**Transmembrane protein 87B (Tmem87b) in Rattus norvegicus**

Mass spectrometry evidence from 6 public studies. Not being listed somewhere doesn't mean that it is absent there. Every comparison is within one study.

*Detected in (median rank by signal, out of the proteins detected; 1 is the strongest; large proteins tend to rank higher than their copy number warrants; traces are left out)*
• submandibular gland; #2100 of 4700 (1 study)
• INS-1E cells; #4600 of 10000 (1 study)
• neurointermediate lobe of pituitary; #3800 of 6800 (1 study)
• bone marrow mesenchymal stromal cells; #4600 of 7300 (1 study)

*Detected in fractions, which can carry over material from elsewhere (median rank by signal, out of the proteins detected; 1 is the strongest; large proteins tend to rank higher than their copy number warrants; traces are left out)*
• INS-1E cells, membranes; #2400 of 9300 (1 study)

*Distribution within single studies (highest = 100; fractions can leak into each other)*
• fractions of INS-1E cells: membranes 100, whole 40, nucleus 19, cytoplasm 11

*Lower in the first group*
• membrane-enriched fraction of rat L6 myoblast cell line differentiated into myotubes; 3 days of differentiation vs undifferentiated myoblasts: 1.7x (n=3)
• membrane-enriched fraction of rat L6 myoblast cell line differentiated into myotubes; 7-day myotubes vs undifferentiated myoblasts: 2.2x (n=3)

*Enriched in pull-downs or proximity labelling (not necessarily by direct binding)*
• streptavidin pull-downs of pacSph-labelled sphingolipid-protein complexes from Sgpl1-knockout rat Ins1E cells; UV crosslinking vs no UV, after pacSph labelling: 6.9x (n=4, technical repeats)

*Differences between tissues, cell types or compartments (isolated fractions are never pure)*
• Rattus norvegicus INS-1E cells; cytoplasm vs total lysate: 4.8x lower (n=3)
• Rattus norvegicus INS-1E cells; membrane fraction vs total lysate: 2x higher (n=3)
• Rattus norvegicus INS-1E cells; nucleus vs total lysate: 2.1x lower (n=3)